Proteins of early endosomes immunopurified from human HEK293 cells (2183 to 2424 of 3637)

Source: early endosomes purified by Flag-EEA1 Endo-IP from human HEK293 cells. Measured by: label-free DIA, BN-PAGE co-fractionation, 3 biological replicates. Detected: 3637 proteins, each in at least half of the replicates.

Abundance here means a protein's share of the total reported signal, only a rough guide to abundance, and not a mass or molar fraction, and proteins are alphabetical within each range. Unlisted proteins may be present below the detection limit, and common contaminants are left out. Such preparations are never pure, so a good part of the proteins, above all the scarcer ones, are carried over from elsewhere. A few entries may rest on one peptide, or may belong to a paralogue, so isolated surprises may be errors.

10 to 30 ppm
ABHD17C [Q6PCB6]: annotated in: recycling endosome membrane and cell projection; ABLIM2 [Q6H8Q1]: annotated in: cytoplasm; ACAA2 [P42765]: annotated in: mitochondrion; ACTN1 [P12814]: annotated in: cytoplasm and cytoskeleton; ACVR2B [Q13705]: annotated in: cell membrane; ADD1 [P35611]: annotated in: cytoplasm and cytoskeleton; AFG3L2 [Q9Y4W6]: annotated in: mitochondrion; AKR1B1 [P15121]: annotated in: cytoplasm; AKT1S1 [Q96B36]: annotated in: cytoplasm and cytosol; ALG8 [Q9BVK2]: annotated in: endoplasmic reticulum; ALS2 [Q96Q42]; AMPD3 [Q01432]; AP3B1 [O00203]: annotated in: cytoplasmic vesicle and clathrin-coated vesicle membrane; ARF6 [P62330]: annotated in: cytoplasm and cytosol; ARFRP1 [Q13795]: annotated in: Golgi; ARL1 [P40616]: annotated in: Golgi and membrane; ATIC [P31939]: annotated in: cytoplasm and cytosol; ATP5PD [O75947]: annotated in: mitochondrion; AUP1 [Q9Y679]: annotated in: endoplasmic reticulum and lipid droplet; BAIAP2L1 [Q9UHR4]: annotated in: cytoplasm and cytoskeleton; BCAT2 [O15382]: annotated in: mitochondrion; BCS1L [Q9Y276]: annotated in: mitochondrion; BIN3 [Q9NQY0]: annotated in: cytoplasm and cytoskeleton.
BOC [Q9BWV1]: annotated in: cell membrane; BRIX1 [Q8TDN6]: annotated in: nucleus and nucleolus; BRWD1 [Q9NSI6]: annotated in: cytoplasm and nucleus; BSDC1 [Q9NW68]; C2orf72 [A6NCS6]; C3orf18 [Q9UK00]: annotated in: membrane; CALCOCO2 [Q13137]: annotated in: cytoplasm and perinuclear region; CALHM4 [Q5JW98]: annotated in: cell membrane; CALM1/CALM2/CALM3 [P0DP23]: annotated in: cytoplasm and cytoskeleton; CBR1 [P16152]: annotated in: cytoplasm; CCDC93 [Q567U6]: annotated in: early endosome; CD82 [P27701]: annotated in: cell membrane and cytoplasmic vesicle; CDKN3 [Q16667]: annotated in: cytoplasm and perinuclear region; CEP250 [Q9BV73]: annotated in: cytoplasm and perinuclear region; CFAP251 [Q8TBY9]: annotated in: cytoplasm and cytoskeleton; CHPT1 [Q8WUD6]: annotated in: Golgi; CLIC4 [Q9Y696]: annotated in: cytoplasm and cytoskeleton; COL3A1 [P02461]: annotated in: secreted and extracellular space; COX7B [P24311]: annotated in: mitochondrion; CRTAP [O75718]: annotated in: secreted and extracellular space; CRYZ [Q08257]: annotated in: cytoplasm; CSNK1D/CSNK1E [P48730]: annotated in: cytoplasm and nucleus; CUL4B [Q13620]: annotated in: cytoplasm and nucleus.
CYB5A [P00167]: annotated in: endoplasmic reticulum and microsome membrane; CYTH1 [Q15438]: annotated in: cell membrane and cytoplasm; DCTN2 [Q13561]: annotated in: cytoplasm and cytoskeleton; DNAJC3 [Q13217]: annotated in: endoplasmic reticulum; DNASE1L1 [P49184]: annotated in: endoplasmic reticulum; DNM1L [O00429]: annotated in: cytoplasm and cytosol; DTX2 [Q86UW9]: annotated in: cytoplasm and nucleus; DYNC1I2 [Q13409]: annotated in: cytoplasm and cytoskeleton; ECM1 [Q16610]: annotated in: secreted and extracellular space; EEF1D [P29692]: annotated in: nucleus; EIF2S1 [P05198]: annotated in: cytoplasm and stress granule; EIF3J [O75822]: annotated in: cytoplasm; EMC1 [Q8N766]: annotated in: endoplasmic reticulum; EPHB1 [P54762]: annotated in: cell membrane and early endosome membrane; EPN1 [Q9Y6I3]: annotated in: cytoplasm and cell membrane; ERLIN1 [O75477]: annotated in: endoplasmic reticulum; EZH1 [Q92800]: annotated in: nucleus; FASN [P49327]: annotated in: cytoplasm and melanosome; FAT4 [Q6V0I7]: annotated in: membrane; FDFT1 [P37268]: annotated in: endoplasmic reticulum; FKBP9 [O95302]: annotated in: endoplasmic reticulum; FLT4 [P35916]: annotated in: cell membrane and cytoplasm; FSCN1 [Q16658]: annotated in: cytoplasm and cytosol.
FUNDC2 [Q9BWH2]: annotated in: mitochondrion and nucleus; G3BP1 [Q13283]: annotated in: cytoplasm and cytosol; GALNT13 [Q8IUC8]: annotated in: Golgi; GGA1 [Q9UJY5]: annotated in: Golgi and endosome membrane; GPBP1 [Q86WP2]: annotated in: nucleus and cytoplasm; GPI [P06744]: annotated in: cytoplasm and secreted; GSTK1 [Q9Y2Q3]: annotated in: peroxisome; H1-0 [P07305]: annotated in: nucleus and chromosome; HDHD5 [Q9BXW7]; HMGB1 [P09429]: annotated in: nucleus and chromosome; HMOX2 [P30519]: annotated in: microsome membrane and endoplasmic reticulum; HNRNPDL [O14979]: annotated in: nucleus and cytoplasm; HSPA1L [P34931]; HYCC1 [Q9BYI3]: annotated in: cytoplasm and cytosol; IDE [P14735]: annotated in: cytoplasm and cytosol; IFITM3 [Q01628]: annotated in: cell membrane and late endosome membrane; IKBIP [Q70UQ0]: annotated in: endoplasmic reticulum; IL17RA [Q96F46]: annotated in: cell membrane and secreted; IL17RD [Q8NFM7]: annotated in: Golgi and cell membrane; ILF3 [Q12906]: annotated in: nucleus and nucleolus; ILVBL [A1L0T0]: annotated in: endoplasmic reticulum; KCNK1 [O00180]: annotated in: cell membrane and recycling endosome; KDSR [Q06136]: annotated in: endoplasmic reticulum.
KIF4B/KIF6/KIF3A [Q2VIQ3]: annotated in: nucleus and cytoplasm; KLHL26 [Q53HC5]; LARS2 [Q15031]: annotated in: mitochondrion; LRBA [P50851]: annotated in: cell membrane and endoplasmic reticulum; LRRC1 [Q9BTT6]: annotated in: cytoplasm and membrane; LRRC57 [Q8N9N7]: annotated in: membrane; LTBP4 [Q8N2S1]: annotated in: secreted and extracellular space; LYRM2 [Q9NU23]: annotated in: mitochondrion; LYZ [P61626]: annotated in: secreted; MACF1 [Q9UPN3]: annotated in: cytoplasm and cytoskeleton; MAGT1 [Q9H0U3]: annotated in: cell membrane and endoplasmic reticulum; MAN1B1 [Q9UKM7]: annotated in: endoplasmic reticulum; MAP4K4 [O95819]: annotated in: cytoplasm; MAP6D1 [Q9H9H5]: annotated in: Golgi and cytoplasm; MAPK1 [P28482]: annotated in: cytoplasm and cytoskeleton; MDM1 [Q8TC05]: annotated in: nucleus and cytoplasm; MESD [Q14696]: annotated in: endoplasmic reticulum; MFSD4A [Q8N468]: annotated in: membrane; MGST3 [O14880]: annotated in: mitochondrion; MINPP1 [Q9UNW1]: annotated in: endoplasmic reticulum and secreted; MKKS [Q9HB66]; MMP25 [Q9NPA2]: annotated in: cell membrane and secreted; MMUT [P22033]: annotated in: mitochondrion and cytoplasm.
MRE11 [P49959]: annotated in: nucleus and chromosome; MTCH1 [Q9NZJ7]: annotated in: mitochondrion; MTFP1 [Q9UDX5]: annotated in: mitochondrion; MTMR4 [Q9NYA4]: annotated in: early endosome membrane and recycling endosome membrane; MTR [Q99707]: annotated in: cytoplasm; MUC19 [Q7Z5P9]: annotated in: secreted; MYH9 [P35579]: annotated in: cytoplasm and cytoskeleton; MYO5C [Q9NQX4]; NADK2 [Q4G0N4]: annotated in: mitochondrion; NAXE [Q8NCW5]: annotated in: mitochondrion and secreted; NCOR1 [O75376]: annotated in: nucleus; NCS1 [P62166]: annotated in: Golgi and postsynaptic density; NDUFA10 [O95299]: annotated in: mitochondrion; NDUFA12 [Q9UI09]: annotated in: mitochondrion; NDUFB3 [O43676]: annotated in: mitochondrion; NDUFS7 [O75251]: annotated in: mitochondrion; NDUFV1 [P49821]: annotated in: mitochondrion; NF2/TSPAN31 [P35240]: annotated in: cell projection and filopodium membrane; NMU [P48645]: annotated in: secreted; NOMO1/NOMO2 [Q15155]: annotated in: endoplasmic reticulum; NONO [Q15233]: annotated in: nucleus and nucleolus; NT5DC2 [Q9H857]: annotated in: cytoplasm; NUCB2 [P80303]: annotated in: Golgi and membrane.
NUDT19 [A8MXV4]: annotated in: peroxisome; OPA1 [O60313]: annotated in: mitochondrion; OSBPL11 [Q9BXB4]: annotated in: late endosome membrane and Golgi; P2RY1 [P47900]: annotated in: cell membrane; P3H1 [Q32P28]: annotated in: endoplasmic reticulum and secreted; PAFAH1B1 [P43034]: annotated in: cytoplasm and cytoskeleton; PDCD4 [Q53EL6]: annotated in: nucleus and cytoplasm; PDE6C [P51160]: annotated in: cell membrane; PGS1 [Q32NB8]: annotated in: mitochondrion; PKD2 [Q13563]: annotated in: cell projection and cilium membrane; PLEKHA1 [Q5RGS4]; PLS3 [P13797]: annotated in: cytoplasm; PLXDC2 [Q6UX71]: annotated in: membrane; PNP [P00491]: annotated in: cytoplasm; POF1B [Q8WVV4]: annotated in: cell junction and tight junction; PPA1 [Q15181]: annotated in: cytoplasm; PREP [P48147]: annotated in: cytoplasm; PRG4 [Q92954]: annotated in: secreted; PRRC2A [P48634]: annotated in: cytoplasm and nucleus; PSMA2 [P25787]: annotated in: cytoplasm and nucleus; PSMA5 [P28066]: annotated in: cytoplasm and nucleus; PSMB3 [P49720]: annotated in: cytoplasm and nucleus; PSMD13 [Q9UNM6].
PUS1 [Q9Y606]: annotated in: mitochondrion and nucleus; PYCR1 [P32322]: annotated in: mitochondrion; PYGB [P11216]; QPRT [Q15274]; QRFPR [Q96P65]: annotated in: cell membrane; RAB29 [O14966]: annotated in: cell membrane and cytoplasm; RAB37 [Q96AX2]: annotated in: cytoplasmic vesicle and cell projection; RBBP4 [Q09028]: annotated in: nucleus and chromosome; RCN1 [Q15293]: annotated in: endoplasmic reticulum; RFC2 [P35250]: annotated in: nucleus; RICTOR [Q6R327]: annotated in: cell membrane and endoplasmic reticulum; RIOK1 [Q9BRS2]: annotated in: cytoplasm and cytosol; RPL19 [P84098]: annotated in: cytoplasm; RPL22L1 [Q6P5R6]; RPL29 [P47914]: annotated in: cytoplasm; RPL3 [P39023]: annotated in: nucleus and nucleolus; RPS12 [P25398]: annotated in: cytoplasm and nucleus; RPS17 [P08708]: annotated in: cytoplasm and nucleus; RTN4R [Q9BZR6]: annotated in: cell membrane and membrane raft; SEC24C [P53992]: annotated in: cytoplasmic vesicle and copii-coated vesicle membrane; SEC31A [O94979]: annotated in: cytoplasm and cytoplasmic vesicle; SEMA3E [O15041]: annotated in: secreted; SEMA6D [Q8NFY4]: annotated in: cell membrane and cytoplasm.
SERPINB5 [P36952]: annotated in: secreted and extracellular space; SERPINB6/SERPINB8 [P35237]: annotated in: cytoplasm; SERPINF1 [P36955]: annotated in: secreted and melanosome; SET [Q01105]: annotated in: cytoplasm and cytosol; SH3GLB1 [Q9Y371]: annotated in: cytoplasm and Golgi; SLC10A4 [Q96EP9]: annotated in: cell membrane; SLC16A2 [P36021]: annotated in: cell membrane and apical cell membrane; SLC19A3 [Q9BZV2]: annotated in: membrane; SLC1A3 [P43003]: annotated in: cell membrane; SLC25A12 [O75746]: annotated in: mitochondrion; SLC25A25 [Q6KCM7]: annotated in: mitochondrion; SLC26A2 [P50443]: annotated in: cell membrane and apical cell membrane; SLC35A4 [L0R6Q1]: annotated in: mitochondrion; SLC41A1 [Q8IVJ1]: annotated in: cell membrane and basolateral cell membrane; SMCR8 [Q8TEV9]: annotated in: cytoplasm and nucleus; SMO [Q99835]: annotated in: cell membrane and cell projection; SPART [Q8N0X7]: annotated in: cytoplasm and midbody; SPRYD4 [Q8WW59]; SPTLC1 [O15269]: annotated in: endoplasmic reticulum; SRSF3 [P84103]: annotated in: nucleus and cytoplasm; ST6GAL1 [P15907]: annotated in: Golgi and secreted; STK38L [Q9Y2H1]: annotated in: cytoplasm and cytoskeleton; SUSD2 [Q9UGT4]: annotated in: cell membrane.
SYNCRIP [O60506]: annotated in: cytoplasm and microsome; SYT11 [Q9BT88]: annotated in: cytoplasmic vesicle membrane and perikaryon; SYT17 [Q9BSW7]: annotated in: membrane; TAOK2 [Q9UL54]: annotated in: cytoplasmic vesicle membrane and cytoplasm; TBC1D9B [Q66K14]: annotated in: membrane; THEM6 [Q8WUY1]: annotated in: secreted; TIMM17B [O60830]: annotated in: mitochondrion; TLR3 [O15455]: annotated in: endoplasmic reticulum and endosome membrane; TMEFF1 [Q8IYR6]: annotated in: cell membrane; TMEM117 [Q9H0C3]: annotated in: cell membrane; TMEM222 [Q9H0R3]: annotated in: membrane and cell projection; TMEM94 [Q12767]: annotated in: endoplasmic reticulum; TNK2 [Q07912]: annotated in: cell membrane and nucleus; TNRC6B [Q9UPQ9]: annotated in: cytoplasm and p-body; TPD52L1 [Q16890]; TPM2/TPM4 [P07951]: annotated in: cytoplasm and cytoskeleton; TRAPPC3 [O43617]: annotated in: Golgi and endoplasmic reticulum; TSPAN4 [O14817]: annotated in: cell membrane; TXNDC12 [O95881]: annotated in: endoplasmic reticulum; TXNRD2 [Q9NNW7]: annotated in: mitochondrion; U2SURP [O15042]: annotated in: nucleus; UBA1 [P22314]: annotated in: cytoplasm and mitochondrion; UBE2D3/UBE2D2 [P61077]: annotated in: cell membrane and endosome membrane.
UBE2K [P61086]: annotated in: cytoplasm; UBQLN4/UBQLN1 [Q9NRR5]: annotated in: nucleus and cytoplasm; UFL1 [O94874]: annotated in: endoplasmic reticulum and cytoplasm; ULK1 [O75385]: annotated in: cytoplasm and cytosol; UQCC1 [Q9NVA1]: annotated in: mitochondrion and cytoplasmic vesicle; UQCRFS1 [P47985]: annotated in: mitochondrion; UROD [P06132]: annotated in: cytoplasm and cytosol; UTRN [P46939]: annotated in: postsynaptic cell membrane and cytoplasm; VANGL2 [Q9ULK5]: annotated in: cell membrane; WBP1L [Q9NX94]: annotated in: membrane; WNT11 [O96014]: annotated in: secreted and extracellular space; YIPF4 [Q9BSR8]: annotated in: Golgi.